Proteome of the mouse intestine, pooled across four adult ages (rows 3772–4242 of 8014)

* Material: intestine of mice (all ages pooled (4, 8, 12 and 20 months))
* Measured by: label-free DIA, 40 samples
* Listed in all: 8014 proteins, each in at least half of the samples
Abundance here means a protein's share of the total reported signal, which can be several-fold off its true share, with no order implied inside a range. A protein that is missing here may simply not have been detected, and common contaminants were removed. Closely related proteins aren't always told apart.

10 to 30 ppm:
* 0610012G03Rik RIKEN cDNA 0610012G03 gene
* A1cf APOBEC1 complementation factor
* Aak1 AP2-associated protein kinase 1
* Abcb10 ATP-binding cassette sub-family B member 10, mitochondrial
* Abcb6 ATP-binding cassette sub-family B member 6
* Abcc2 ATP-binding cassette sub-family C member 2
* Abhd11 sn-1-specific diacylglycerol lipase ABHD11
* Abraxas2 BRISC complex subunit Abraxas 2
* Acsf3 Malonate--CoA ligase ACSF3, mitochondrial
* Acsl3 Fatty acid CoA ligase Acsl3
* Acyp2 Acylphosphatase-2
* Adap1 ArfGAP with dual PH domains 1
* Ado 2-aminoethanethiol dioxygenase
* Afm Afamin
* Aftph Aftiphilin
* Agl Glycogen debrancher
* Agmat Guanidino acid hydrolase, mitochondrial
* Agmo Alkylglycerol monooxygenase
* Agps Alkyldihydroxyacetonephosphate synthase, peroxisomal
* Aldoc Fructose-bisphosphate aldolase C
* Alg2 Alpha-1,3/1,6-mannosyltransferase ALG2
* Amacr Alpha-methylacyl-CoA racemase
* Ampd2 AMP deaminase 2
* Anapc4 Anaphase-promoting complex subunit 4
* Ankrd17 Ankyrin repeat domain-containing protein 17
* Ankzf1 tRNA endonuclease ANKZF1
* Ap3s1 AP-3 complex subunit sigma-1
* Apaf1 Apoptotic protease-activating factor 1
* Arg1 Arginase-1
* Arhgef12 Rho guanine nucleotide exchange factor 12
* Arl2 ADP-ribosylation factor-like protein 2
* Arl3 ADP-ribosylation factor-like protein 3
* Armc8 Armadillo repeat-containing protein 8
* Arr3 Arrestin-C
* Art3 Ecto-ADP-ribosyltransferase 3
* Asrgl1 Isoaspartyl peptidase/L-asparaginase
* Atg7 Ubiquitin-like modifier-activating enzyme ATG7
* Atp6v0a2 V-type proton ATPase 116 kDa subunit a 2
* Atrx Transcriptional regulator ATRX
* Atxn7l3b Ataxin-7-like protein 3B
* AW551984 Expressed sequence AW551984
* Babam2 BRISC and BRCA1-A complex member 2
* Bccip BRCA2 and CDKN1A-interacting protein
* Bcs1l Mitochondrial chaperone BCS1
* Bles03 UPF0696 protein C11orf68 homolog
* Bloc1s2 Biogenesis of lysosome-related organelles complex 1 subunit 2
* Bms1 BMS1 homolog, ribosome assembly protein (Yeast)
* Bsdc1 BSD domain-containing protein 1
* Btnl6 Butyrophilin-like 6
* Bud31 Protein BUD31 homolog
* C1galt1c1 C1GALT1-specific chaperone 1
* Cadm1 Cell adhesion molecule 1
* Cbl E3 ubiquitin-protein ligase CBL
* Cc2d1a Coiled-coil and C2 domain-containing protein 1A
* Ccdc43 Coiled-coil domain-containing protein 43
* Ccdc93 Coiled-coil domain-containing protein 93
* Cck Cholecystokinin
* Cd99 CD99 antigen
* Cdc73 Parafibromin
* Cdcp1 CUB domain-containing protein 1
* Cdkn2aipnl CDKN2AIP N-terminal-like protein
* Cetn1 Centrin-1
* Chchd1 Small ribosomal subunit protein mS37
* Chchd5 Coiled-coil-helix-coiled-coil-helix domain-containing protein 5
* Clcc1 Chloride channel CLIC-like protein 1
* Cldn15 Claudin-15
* Clec2d C-type lectin domain family 2 member D
* Clptm1l Lipid scramblase CLPTM1L
* Cnot2 CCR4-NOT transcription complex subunit 2
* Cnot9 CCR4-NOT transcription complex subunit 9
* Cog6 Conserved oligomeric Golgi complex subunit 6
* Cog8 Conserved oligomeric Golgi complex subunit 8
* Col6a5 Collagen alpha-5(VI) chain
* Colgalt1 Procollagen galactosyltransferase 1
* Commd1 COMM domain-containing protein 1
* Cops7b COP9 signalosome complex subunit 7b
* Coq4 Ubiquinone biosynthesis protein COQ4 homolog, mitochondrial
* Cpsf1 Cleavage and polyadenylation specificity factor subunit 1
* Creg1 Protein CREG1
* Cryz Quinone oxidoreductase
* Csnk1d Casein kinase I isoform delta
* Cstf3 Cleavage stimulation factor subunit 3
* Ctps2 CTP synthase 2
* Ctse Cathepsin E
* Cuzd1 CUB and zona pellucida-like domain-containing protein 1
* Cyb5r1 NADH-cytochrome b5 reductase 1
* Cybb NADPH oxidase 2
* Cyp2d22 Cytochrome P450
* Cyp2t4 Cytochrome P450, family 2, subfamily t, polypeptide 4
* Dab2ip Disabled homolog 2-interacting protein
* Daglb Diacylglycerol lipase-beta
* Dapk3 Death-associated protein kinase 3
* Dars2 Aspartate--tRNA ligase, mitochondrial
* Dbn1 Drebrin
* Dcaf7 DDB1- and CUL4-associated factor 7
* Dclk1 Serine/threonine-protein kinase DCLK1
* Ddhd2 Triacylglycerol hydrolase DDHD2
* Defa39 CRS1C-3
* Dennd4c DENN domain-containing protein 4C
* Diablo Diablo IAP-binding mitochondrial protein
* Dis3l2 DIS3-like exonuclease 2
* Dmpk Myotonin-protein kinase
* Dnajc24 DnaJ homolog subfamily C member 24
* Dnajc5 DnaJ homolog subfamily C member 5
* Dnttip2 Deoxynucleotidyltransferase terminal-interacting protein 2
* Dock1 Dedicator of cytokinesis protein 1
* Dohh Deoxyhypusine hydroxylase
* Dpagt1 UDP-N-acetylglucosamine--dolichyl-phosphate N-acetylglucosaminephosphotransferase
* Dpf2 Zinc finger protein ubi-d4
* Dsg3 Desmoglein-3
* Dtymk Thymidylate kinase
* Dysf Dysferlin
* Eci3 Enoyl-CoA delta isomerase 3, peroxisomal
* Ecm1 Extracellular matrix protein 1
* Eefsec Selenocysteine-specific elongation factor
* Eif2ak2 Interferon-induced, double-stranded RNA-activated protein kinase
* Eif2b1 Translation initiation factor eIF2B subunit alpha
* Eif2b2 Translation initiation factor eIF2B subunit beta
* Eif2b5 Translation initiation factor eIF2B subunit epsilon
* Eif4e2 Eukaryotic translation initiation factor 4E type 2
* Eif4g3 Eukaryotic translation initiation factor 4 gamma 3
* Eipr1 EARP and GARP complex-interacting protein 1
* Elmo1 Engulfment and cell motility protein 1
* Elmo3 Engulfment and cell motility protein 3
* Elp3 Elongator complex protein 3
* Emcn Endomucin
* Epb41 Protein 4.1
* Ephb2 Ephrin type-B receptor 2
* Erbb2 Receptor tyrosine-protein kinase erbB-2
* Erlin1 Erlin-1
* Evl Ena/VASP-like protein
* Evpl Envoplakin
* Exoc2 Exocyst complex component 2
* Exoc3 Exocyst complex component 3
* Exoc7 Exocyst complex component 7
* Fam241a Uncharacterized protein FAM241A
* Fam3a Protein FAM3A
* Fam83h Protein FAM83H
* Fcsk L-fucose kinase
* Fdx2 Ferredoxin-2, mitochondrial
* Flad1 FAD synthase
* Flot1 Flotillin-1
* Fn3krp Ketosamine-3-kinase
* Fntb Protein farnesyltransferase subunit beta
* Fut8 Alpha-(1,6)-fucosyltransferase
* Gabpa GA-binding protein alpha chain
* Galnt12 Polypeptide N-acetylgalactosaminyltransferase 12
* Galnt2 Polypeptide N-acetylgalactosaminyltransferase 2
* Gamt Guanidinoacetate N-methyltransferase
* Gatc Glutamyl-tRNA(Gln) amidotransferase subunit C, mitochondrial
* Gatd1 Glutamine amidotransferase-like class 1 domain-containing protein 1
* Gbp9 Guanylate-binding protein 9
* Gde1 Glycerophosphodiester phosphodiesterase 1
* Get4 Golgi to ER traffic protein 4 homolog
* Gimd1 GTPase IMAP family member GIMD1
* Git2 ARF GTPase-activating protein GIT2
* Golga1 Golgin subfamily A member 1
* Golt1b Vesicle transport protein GOT1B
* Gpc4 Glypican-4
* Gripap1 GRIP1-associated protein 1
* Grk2 Beta-adrenergic receptor kinase 1
* Grk6 G protein-coupled receptor kinase 6
* Gsk3a Glycogen synthase kinase-3 alpha
* Gstm6 Glutathione S-transferase Mu 6
* Gstp2 Glutathione S-transferase P 2
* Gtpbp4 GTP-binding protein 4
* Gucy1b1 Guanylate cyclase soluble subunit beta-1
* Hat1 Histone acetyltransferase type B catalytic subunit
* Hck Tyrosine-protein kinase HCK
* Hddc2 5'-deoxynucleotidase HDDC2
* Hdhd5 Haloacid dehalogenase-like hydrolase domain-containing 5
* Hectd1 E3 ubiquitin-protein ligase HECTD1
* Herc4 Probable E3 ubiquitin-protein ligase HERC4
* Higd1a HIG1 domain family member 1A, mitochondrial
* Hook3 Protein Hook homolog 3
* Hp Haptoglobin
* Hsd17b13 17-beta-hydroxysteroid dehydrogenase 13
* Hsd3b3 3 beta-hydroxysteroid dehydrogenase/Delta 5-->4-isomerase type 3
* Hsdl1 Inactive hydroxysteroid dehydrogenase-like protein 1
* Hspa12a Heat shock 70 kDa protein 12A
* Iba57 Iron-sulfur cluster assembly factor IBA57, mitochondrial
* Igfbp7 Insulin-like growth factor-binding protein 7
* Ighg3 Immunoglobulin heavy constant gamma 3
* Ighv1-76 Immunoglobulin heavy variable 1-76
* Ighv14-1 Immunoglobulin heavy variable 14-1
* Ighv5-17 Immunoglobulin heavy variable 5-17
* Ighv6-6 Immunoglobulin heavy variable 6-6
* Igkv10-95 Immunoglobulin kappa variable 10-95
* Igkv13-84 Immunoglobulin kappa chain variable 13-84
* Igkv2-137 Immunoglobulin kappa chain variable 2-137
* Igkv9-120 Immunoglobulin kappa chain variable 9-120
* Inhca Inhibitor of carbonic anhydrase
* Insr Insulin receptor
* IntS13 Integrator complex subunit 13
* Ints3 Integrator complex subunit 3
* Isg15 Ubiquitin-like protein ISG15
* Isy1 Pre-mRNA-splicing factor ISY1 homolog
* Itga9 Integrin alpha-9
* Itgax Integrin alpha-X
* Itih2 Inter-alpha-trypsin inhibitor heavy chain H2
* Itpr1 Inositol 1,4,5-trisphosphate-gated calcium channel ITPR1
* Itsn2 Intersectin-2
* Ivns1abp Influenza virus NS1A-binding protein homolog
* Kctd5 BTB/POZ domain-containing protein KCTD5
* Keap1 Kelch-like ECH-associated protein 1
* Lactb Serine beta-lactamase-like protein LACTB, mitochondrial
* Lamtor4 Ragulator complex protein LAMTOR4
* Lancl1 Glutathione S-transferase LANCL1
* Lca5 Lebercilin
* Lig1 DNA ligase 1
* Lmf2 Lipase maturation factor 2
* Lpcat2 Lysophosphatidylcholine acyltransferase 2
* Lrg1 Leucine-rich HEV glycoprotein
* Ly6d Lymphocyte antigen 6D
* Lztfl1 Leucine zipper transcription factor-like protein 1
* Maff Transcription factor MafF
* Magi2 Membrane-associated guanylate kinase, WW and PDZ domain-containing protein 2
* Man2b2 Epididymis-specific alpha-mannosidase
* Map1b Microtubule-associated protein 1B
* Map2k6 Dual specificity mitogen-activated protein kinase kinase 6
* Map3k11 Mitogen-activated protein kinase kinase kinase 11
* Mapk9 Mitogen-activated protein kinase 9
* Mapkapk2 MAP kinase-activated protein kinase 2
* Mapt Microtubule-associated protein tau
* Marchf5 E3 ubiquitin-protein ligase MARCHF5
* Mbl2 Mannose-binding protein C
* Mboat7 Membrane-bound acylglycerophosphatidylinositol O-acyltransferase MBOAT7
* Mcrip2 MAPK regulated corepressor interacting protein 2
* Mgat2 Alpha-1,6-mannosyl-glycoprotein 2-beta-N-acetylglucosaminyltransferase
* Micall2 MICAL-like protein 2
* Minpp1 Multiple inositol polyphosphate phosphatase 1
* Mlph Melanophilin
* Morf4l2 Mortality factor 4-like protein 2
* Mprip Myosin phosphatase Rho-interacting protein
* Mrgprf Mas-related G-protein coupled receptor member F
* Mrpl2 Large ribosomal subunit protein uL2m
* Mrpl21 Large ribosomal subunit protein bL21m
* Mrpl27 Large ribosomal subunit protein bL27m
* Mrpl44 Large ribosomal subunit protein mL44
* Mrps11 Small ribosomal subunit protein uS11m
* Mrps18c Small ribosomal subunit protein bS18m
* Mrps30 Large ribosomal subunit protein mL65
* Msr1 Macrophage scavenger receptor types I and II
* Mta3 Metastasis-associated protein MTA3
* Mtor Serine/threonine-protein kinase mTOR
* Mtres1 Mitochondrial transcription rescue factor 1
* Mtus1 Microtubule-associated tumor suppressor 1 homolog
* Mvd Diphosphomevalonate decarboxylase
* Mvk Mevalonate kinase
* Naa10 N-alpha-acetyltransferase 10
* Naa35 N-alpha-acetyltransferase 35, NatC auxiliary subunit
* Nadk2 NAD kinase 2, mitochondrial
* Ncoa5 Nuclear receptor coactivator 5
* Nedd4l E3 ubiquitin-protein ligase NEDD4-like
* Nelfcd Negative elongation factor D
* Nr3c1 Glucocorticoid receptor
* Nts Neurotensin/neuromedin N
* Nub1 NEDD8 ultimate buster 1
* Nufip2 FMR1-interacting protein NUFIP2
* Nup107 Nuclear pore complex protein Nup107
* Nup133 Nuclear pore complex protein Nup133
* Nup160 Nuclear pore complex protein Nup160
* Nup37 Nucleoporin Nup37
* Nxf1 Nuclear RNA export factor 1
* Oas1a 2'-5'-oligoadenylate synthase 1A
* Oasl1 2'-5'-oligoadenylate synthase-like protein 1
* Optn Optineurin
* Ormdl2 ORM1-like protein 2
* Osbpl9 Oxysterol-binding protein-related protein 9
* Osgep tRNA N6-adenosine threonylcarbamoyltransferase
* Oxa1l Mitochondrial inner membrane protein OXA1L
* Pak1ip1 p21-activated protein kinase-interacting protein 1
* Pank3 Pantothenate kinase 3
* Pcdh12 Protocadherin-12
* Pcmtd1 Protein-L-isoaspartate O-methyltransferase domain-containing protein 1
* Pde12 2',5'-phosphodiesterase 12
* Pde5a cGMP-specific 3',5'-cyclic phosphodiesterase
* Pde6d Retinal rod rhodopsin-sensitive cGMP 3',5'-cyclic phosphodiesterase subunit delta
* Pelp1 Proline-, glutamic acid- and leucine-rich protein 1
* Pex5 Peroxisomal targeting signal 1 receptor
* Pipox Peroxisomal sarcosine oxidase
* Pir Pirin
* Pisd Phosphatidylserine decarboxylase proenzyme, mitochondrial
* Plcg2 1-phosphatidylinositol 4,5-bisphosphate phosphodiesterase gamma-2
* Pld1 Phospholipase D1
* Pld3 5'-3' exonuclease PLD3
* Pld4 5'-3' exonuclease PLD4
* Plekha7 Pleckstrin homology domain-containing family A member 7
* Plscr3 Phospholipid scramblase 3
* Podxl Podocalyxin
* Poglut3 Protein O-glucosyltransferase 3
* Polr2h DNA-directed RNA polymerases I, II, and III subunit RPABC3
* Polr2l DNA-directed RNA polymerases I, II, and III subunit RPABC5
* Ppat Amidophosphoribosyltransferase
* Ppfia1 Ppfia1 protein
* Ppic Peptidyl-prolyl cis-trans isomerase C
* Ppip5k2 Inositol hexakisphosphate and diphosphoinositol-pentakisphosphate kinase 2
* Ppm1h Protein phosphatase 1H
* Ppox Protoporphyrinogen oxidase
* Ppp1r18 Phostensin
* Ppp1r21 Protein phosphatase 1 regulatory subunit 21
* Ppp4r1 Serine/threonine-protein phosphatase 4 regulatory subunit 1
* Ppp4r2 Serine/threonine-protein phosphatase 4 regulatory subunit 2
* Prcp Lysosomal Pro-X carboxypeptidase
* Prkab1 5'-AMP-activated protein kinase subunit beta-1
* Prkaca cAMP-dependent protein kinase catalytic subunit alpha
* Prkag2 5'-AMP-activated protein kinase subunit gamma-2
* Prkcb Protein kinase C beta type
* Prpf38a Pre-mRNA-splicing factor 38A
* Prpf4 U4/U6 small nuclear ribonucleoprotein Prp4
* Prpsap2 Phosphoribosyl pyrophosphate synthase-associated protein 2
* Prune1 Exopolyphosphatase PRUNE1
* Psmg2 Proteasome assembly chaperone 2
* Psph Phosphoserine phosphatase
* Pstpip2 Proline-serine-threonine phosphatase-interacting protein 2
* Pter N-acetyltaurine hydrolase
* Ptgis Prostacyclin synthase
* Ptp4a1 Protein tyrosine phosphatase type IVA 1
* Ptpn2 Tyrosine-protein phosphatase non-receptor type 2
* Ptpn23 Tyrosine-protein phosphatase non-receptor type 23
* Ptpra Receptor-type tyrosine-protein phosphatase alpha
* Ptprk Receptor-type tyrosine-protein phosphatase kappa
* Ptrhd1 Putative peptidyl-tRNA hydrolase PTRHD1
* Pum1 Pumilio homolog 1
* Pxk PX domain-containing protein kinase-like protein
* Q5EBG8 Uncharacterized protein C1orf50 homolog
* Q8WUR0 Protein C19orf12 homolog
* Qrich1 Transcriptional regulator QRICH1
* Rab17 Ras-related protein Rab-17
* Rab3gap1 Rab3 GTPase-activating protein catalytic subunit
* Rab4b Ras-related protein Rab-4B
* Rabggta Geranylgeranyl transferase type-2 subunit alpha
* Rbks Ribokinase
* Rbm15 RNA-binding protein 15
* Rdh10 Retinol dehydrogenase 10
* Rdh12 Retinol dehydrogenase 12
* Rela Transcription factor p65
* Retreg3 Reticulophagy regulator 3
* Rfc4 Replication factor C subunit 4
* Rhob Rho-related GTP-binding protein RhoB
* Ric8a Chaperone Ric-8A
* Rmc1 Regulator of MON1-CCZ1 complex
* Rnf126 E3 ubiquitin-protein ligase RNF126
* Rnf20 E3 ubiquitin-protein ligase BRE1A
* Rpa1 Replication protein A 70 kDa DNA-binding subunit
* Rragc Ras-related GTP-binding protein C
* Rsf1 Remodeling and spacing factor 1
* Rtf1 RNA polymerase-associated protein RTF1 homolog
* Rtn4ip1 NAD(P)H oxidoreductase RTN4IP1, mitochondrial
* Rufy3 Protein RUFY3
* Rusf1 RUS family member 1
* Rwdd4 RWD domain-containing protein 4
* S100a8 Protein S100-A8
* Saal1 Protein SAAL1
* Sars2 Serine--tRNA ligase, mitochondrial
* Scfd2 Sec1 family domain-containing protein 2
* Scn7a Sodium channel protein type 7 subunit alpha
* Sct Secretin
* Sdcbp Syntenin-1
* Sec61g Protein transport protein Sec61 subunit gamma
* Selenop Selenoprotein P
* Serpina9 Serpin A9
* Serpinb5 Serpin B5
* Serpind1 Heparin cofactor 2
* Serpini2 Serpin I2
* Setd3 Actin-histidine N-methyltransferase
* Setd7 Histone-lysine N-methyltransferase SETD7
* Sft2d2 Vesicle transport protein SFT2B
* Sfxn2 Sideroflexin-2
* Sh3gl2 Endophilin-A1
* Sh3kbp1 SH3 domain-containing kinase-binding protein 1
* Shc1 SHC-transforming protein 1
* Shroom3 Protein Shroom3
* Sirt5 NAD-dependent protein deacylase sirtuin-5, mitochondrial
* Skic2 Superkiller complex protein 2
* Slc25a35 Solute carrier family 25 member 35
* Slc25a51 Mitochondrial nicotinamide adenine dinucleotide transporter SLC25A51
* Slc26a2 Sulfate transporter
* Slc26a3 Chloride anion exchanger
* Slc29a1 Equilibrative nucleoside transporter 1
* Slc5a4b Solute carrier family 5 member 4B
* Slc7a1 High affinity cationic amino acid transporter 1
* Slc7a5 Large neutral amino acids transporter small subunit 1
* Slc9a3 Sodium/hydrogen exchanger 3
* Sltm SAFB-like transcription modulator
* Smndc1 Survival of motor neuron-related-splicing factor 30
* Snx17 Sorting nexin-17
* Snx18 Sorting nexin-18
* Spag7 Sperm-associated antigen 7
* Specc1 Cytospin-B
* Spryd7 SPRY domain-containing protein 7
* Stag2 Cohesin subunit SA-2
* Stau1 Double-stranded RNA-binding protein Staufen homolog 1
* Steap3 Metalloreductase STEAP3
* Sts Steryl-sulfatase
* Stx16 Syntaxin-16
* Stx3 Syntaxin-3
* Sugp1 SURP and G-patch domain-containing protein 1
* Sun2 SUN domain-containing protein 2
* Supv3l1 ATP-dependent RNA helicase SUPV3L1, mitochondrial
* Surf1 Surfeit locus protein 1
* Synj1 Synaptojanin-1
* Synpo Synaptopodin
* Synrg Synergin gamma
* Syt1 Synaptotagmin-1
* Taf15 TAF15 RNA polymerase II, TATA box binding protein (TBP)-associated factor
* Tango2 Transport and Golgi organization 2 homolog
* Tapbpl Tapasin-related protein
* Tax1bp1 Tax1-binding protein 1 homolog
* Tbcel Tubulin-specific chaperone cofactor E-like protein
* Tex264 Testis-expressed protein 264 homolog
* Tfeb Transcription factor EB
* Thoc1 THO complex subunit 1
* Thoc6 THO complex subunit 6 homolog
* Thoc7 THO complex subunit 7 homolog
* Thtpa Thiamine-triphosphatase
* Timm10b Mitochondrial import inner membrane translocase subunit Tim10 B
* Timm22 Mitochondrial import inner membrane translocase subunit Tim22
* Timm23 Mitochondrial import inner membrane translocase subunit Tim23
* Timm29 Mitochondrial import inner membrane translocase subunit Tim29
* Tmem102 Transmembrane protein 102
* Tmem126a Transmembrane protein 126A
* Tmem205 Transmembrane protein 205
* Tmem236 Transmembrane protein 236
* Tmem87a Transmembrane protein 87A
* Tnik Traf2 and NCK-interacting protein kinase
* Tom1l1 TOM1-like protein 1
* Tor1b Torsin-1B
* Tox4 TOX high mobility group box family member 4
* Tpk1 Thiamine pyrophosphokinase 1
* Traf2 TNF receptor-associated factor 2
* Trappc11 Trafficking protein particle complex subunit 11
* Trappc12 Trafficking protein particle complex subunit 12
* Trappc4 Trafficking protein particle complex subunit 4
* Trim2 Tripartite motif-containing protein 2
* Trim56 E3 ubiquitin-protein ligase TRIM56
* Trip12 E3 ubiquitin-protein ligase TRIP12
* Tsnax Translin-associated protein X
* Tspan9 Tetraspanin-9
* Tssc4 U5 small nuclear ribonucleoprotein TSSC4
* Ttc39b Tetratricopeptide repeat protein 39B
* Ubap1 Ubiquitin-associated protein 1
* Ube2c Ubiquitin-conjugating enzyme E2 C
* Ube2f NEDD8-conjugating enzyme UBE2F
* Ube4a Ubiquitin conjugation factor E4 A
* Ublcp1 Ubiquitin-like domain-containing CTD phosphatase 1
* Ugt1a6 UDP-glucuronosyltransferase 1A6
* Uprt Uracil phosphoribosyltransferase homolog
* Uqcc2 Ubiquinol-cytochrome c reductase complex assembly factor 2
* Urm1 Ubiquitin-related modifier 1
* Usp8 Ubiquitin carboxyl-terminal hydrolase 8
* Vamp2 Vesicle-associated membrane protein 2
* Vps16 Vacuolar protein sorting-associated protein 16 homolog
* Vps18 Vacuolar protein sorting-associated protein 18 homolog
* Vps37c Vacuolar protein sorting-associated protein 37C
* Vwf von Willebrand factor
* Wapl Wings apart-like protein homolog
* Washc1 WASH complex subunit 1
* Wdr43 WD repeat-containing protein 43
* Wdr44 WD repeat-containing protein 44
* Wdr81 WD repeat-containing protein 81
* Wdr82 WD repeat-containing protein 82
* Xpo7 Exportin-7
* Yes1 Tyrosine-protein kinase Yes
* Yipf6 Protein YIPF6
* Yy1 Transcriptional repressor protein YY1
* Zbtb7a Zinc finger and BTB domain-containing protein 7A
* Zfand2b AN1-type zinc finger protein 2B
* Zfpl1 Zinc finger protein-like 1
* Zmiz1 Zinc finger MIZ domain-containing protein 1
* Zw10 Centromere/kinetochore protein zw10 homolog